# Polar cationic metabolites of gastrocnemius muscle from FoxO1,3,4 floxed control mice

Gastrocnemius muscle was taken from 4-month-old male mice carrying floxed but intact FoxO1, FoxO3 and FoxO4 alleles. These mice served as unperturbed wild-type controls in a study of hindlimb immobilization. Water-soluble metabolites were extracted and measured by capillary electrophoresis time-of-flight mass spectrometry in positive ion mode, which detects amino acids, amines, dipeptides and acylcarnitines.

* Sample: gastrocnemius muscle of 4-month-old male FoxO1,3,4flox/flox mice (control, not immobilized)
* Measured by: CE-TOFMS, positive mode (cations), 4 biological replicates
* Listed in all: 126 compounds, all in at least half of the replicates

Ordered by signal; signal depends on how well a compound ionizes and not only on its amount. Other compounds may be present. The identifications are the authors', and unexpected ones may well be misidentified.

* Creatine
* Anserine
* Urea
* Taurine
* Carnosine
* Homocarnosine  detected in 3 of 4
* Alanine
* Glutamine
* Glycine
* Glutathione
* Glutamic acid
* Valine
* Carnitine
* O-Acetylcarnitine
* Glycerol
* Leucine
* Proline
* Lysine
* Threonine
* Hydroxyproline
* Isoleucine
* Phenylalanine
* Nicotinamide
* Glutathione disulfide
* Histidine
* Arginine
* Citrulline
* Tyrosine
* Serine
* Betaine
* Aspartic acid
* beta-Alanine
* Methionine
* Creatinine
* Choline
* Glycerophosphocholine
* Hypotaurine
* Inosine
* Asparagine
* Tryptophan
* Phosphorylcholine
* Histamine
* Stachydrine
* Ethanolamine
* N6,N6,N6-Trimethyllysine
* 3-Methylhistidine
* Pipecolic acid
* Sarcosine
* Ornithine
* S-Lactoylglutathione
* 3-Hydroxyisovalerylcarnitine
* S-Adenosylmethionine
* 2-Aminobutyric acid
* gamma-Butyrobetaine  detected in 2 of 4
* Hypoxanthine
* Dimethylglycine
* N5-Ethylglutamine
* CAR 4:0
* CAR 3:0
* Adenine
* Carboxymethyllysine
* Adenosine
* Methionine sulfoxide
* Trimethylamine N-oxide
* Trigonelline
* 4-Oxoproline
* Glycerophosphoethanolamine
* O-Acetylhomoserine
* 1-Pyrroline-5-carboxylic acid
* Xanthine  detected in 3 of 4
* Spermidine
* Guanidoacetic acid
* N6-Methyllysine
* Homocitrulline
* GABA  detected in 3 of 4
* Gly-Asp
* N6-Formyllysine
* Argininosuccinic acid
* N-Acetylserine
* Succinylcarnitine
* Homoserine  detected in 3 of 4
* Gluconolactone  detected in 3 of 4
* Urocanic acid
* Taurocyamine
* N1-Methyl-4-pyridone-5-carboxamide
* Pyridoxamine 5'-phosphate
* 4-Guanidinobutyric acid
* Cytidine
* Gly-Gly
* CDP-ethanolamine  detected in 3 of 4
* Aspartyllysine
* CAR 3:0;DC
* Thiazolidine-4-carboxylic acid
* N-Acetylcarnosine
* ADMA
* Isovalerylcarnitine  detected in 2 of 4
* beta-Alanyl-lysine  detected in 3 of 4
* Putrescine
* S-Adenosylhomocysteine
* 5'-Methylthioadenosine
* Spermine  detected in 3 of 4
* gamma-Glutamylglycine  detected in 3 of 4
* 5-Hydroxylysine
* Ser-Glu
* CAR 12:0
* Deoxycytidine
* 1-Methylnicotinamide
* Glucosamine  detected in 2 of 4
* CAR 8:0  detected in 3 of 4
* Ophthalmic acid  detected in 3 of 4
* gamma-Glutamylglutamine
* gamma-Glutamylcysteine
* Guanosine  detected in 3 of 4
* SDMA
* 1-Methylhistamine
* Glu-Glu
* Imidazolelactic acid  detected in 3 of 4
* Serotonin
* Imidazolepropionic acid  detected in 3 of 4
* S-(2-Carboxyethyl)cysteine  detected in 3 of 4
* 3-Amino-2-piperidone  detected in 2 of 4
* NMN  detected in 2 of 4
* gamma-Glutamylleucine  detected in 2 of 4
* Saccharopine  detected in 2 of 4
* gamma-Glutamyllysine  detected in 3 of 4
* 1-Methyladenosine  detected in 2 of 4

Creatine leads the list, followed by the histidine dipeptide anserine, urea, taurine and carnosine. Anserine, carnosine and taurine are characteristic high-abundance buffers and osmolytes of fast-twitch rodent muscle. Free carnitine and acetylcarnitine are also prominent, in keeping with muscle's reliance on fatty acid oxidation.